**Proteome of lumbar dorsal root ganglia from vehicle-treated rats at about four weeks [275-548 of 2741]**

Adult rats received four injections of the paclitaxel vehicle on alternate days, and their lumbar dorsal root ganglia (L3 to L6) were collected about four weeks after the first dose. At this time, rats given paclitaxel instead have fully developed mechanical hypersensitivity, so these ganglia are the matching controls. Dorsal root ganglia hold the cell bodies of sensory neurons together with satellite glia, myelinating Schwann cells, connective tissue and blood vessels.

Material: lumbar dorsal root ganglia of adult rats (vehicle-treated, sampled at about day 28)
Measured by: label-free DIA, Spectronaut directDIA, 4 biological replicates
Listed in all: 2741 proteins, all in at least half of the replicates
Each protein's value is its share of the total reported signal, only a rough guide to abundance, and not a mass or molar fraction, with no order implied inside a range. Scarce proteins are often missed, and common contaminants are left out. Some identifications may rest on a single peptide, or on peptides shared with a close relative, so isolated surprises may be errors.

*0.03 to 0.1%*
Abat
Acaa2
Acadl
Acot7
Acot8
Acp1
Acp3
Actr1a
Add1
Ahcy
Aimp1
Ak1
Akr1a1
Aldh1a1
Ank1
Anxa1
Anxa4
Ap1b1
Apod
Apoo
Aqp1
Arf4
Arhgap17
Arpc4
Asrgl1
Atic
Atp1a2
Atp1b3
Atp2a2
Atp5me
Atp5mg
Atp5pb
Atp6v1a
Atp6v1b2
Bcas1
Bgn
Blvrb
Bsg
Calm1/Calm2/Calm3
Cand1
Cap1
Capg
Capn2
Capza2
Capzb
Cbr1
Cct5
Cct6a
Cct7
Ces1c
Cisd1
Ckm
Clk2
Col12a1
Col18a1
Col5a3
Col6a6
Cox5b
Cox6b1
Cox6c2
Cox7a2l
Cp
Crip2
Csrp1
Csrp2
Cst3
Ctnnb1
Ctsb
Cycs
D3Z9G3 – 60S ribosomal protein L21
Dad1
Dbi
Ddah1
Ddah2
Ddx17
Ddx3x
Des
Dlat
Dld
Dmd
Dnm1
Dpysl5
Dtnb
Dynll2
Eci1
Ehd2
Elavl2
Endod1
Epb41l3
Erp29
Esyt1
Etfa
Etfb
Fabp7
Farsb
Fbxo2
Fh
Fkbp2
Fkbp3
Gc
Gda
Gmfb
Gnao1
Gnaq
Gnb1
Gnb2
Gpi
Gsn
Gstm1
Gstm2
H2az1
Hebp2
Hmgcs1
Hmgcs2
Hnrnpa1
Hnrnpa3
Hnrnpd
Hnrnph1
Hnrnpl
Hnrnpm
Hnrnpu
Hsd17b10
Hsd17b4
Hspa1a/Hspa1b
Hspa2
Hspa4
Hspe1
Hsph1
Hyou1
Iars
Idh1
Igg-2a
Igh-1a
Ighm
Itga6
Kars1
Kif5c
Lama4
Lancl1
Lars
Lasp1
Lcp1
LOC100911576
Lrrc59
Lxn
Macroh2a1
Maob
Map1
Map1a
Map4
Mapk1
Mark3
Mif
Mlec
Msn
Myh11
Myo1c
Naca
Napa
Ncl
Ndufb10
Ndufb11
Ndufb3
Ndufs3
Ndufv1
Nid2
Nme2
Nsf
Oat
Ogdh
P01836 – Ig kappa chain C region, A allele
P4hb
P56571 – ES1 protein homolog, mitochondrial
Pabpc1
Pcbp2
Pcbp3
Pdia4
Pf4
Pfkm
Pfkp
Pfn2
Phb1
Phb2
Plg
Pllp
Ppib
Ppp3ca
Prdx3
Prdx6
Psma4
Psma7
Psmb1
Psmc6
Ptges3
Pygm
Qars1
Rab1A
Rab2a
Rab5a
Ran
Rap1a
Rap1gds1
Rars1
Rbmxl1/Rbmxrtl
Rhoa
Rpl10
Rpl10a
Rpl15
Rpl17
Rpl18a
Rpl23
Rpl30
Rpl34
Rpl35
Rpl36
Rpl38
Rpl6
Rpl9
Rplp0
Rplp1
Rpn2
Rps11
Rps15a
Rps17
Rps19
Rps20
Rps23
Rps6
Rrbp1
Rufy3
S100a10
Sccpdh
Scrn1
Sdha
Serpina3n
Serpinb6a
Sfxn3
Sh3gl1
Slc25a12
Slc43a1
Snca
Snd1
Sntb1
Sptb
Srsf1
Srsf2
Srsf7
Ssr1
St13
Stim1
Stmn1
Stxbp1
Sucla2
Synm
Taldo1
Tax1bp3
Tcp1
Tecr
Tgm2
Thy1
Tln1
Tppp3
Ttr
Ube2v2
Uqcrc1
Uqcrc2
Usp5
Vapa
Vat1l
Vdac3
Vtn
Wdr1
Yars1
Ywhaq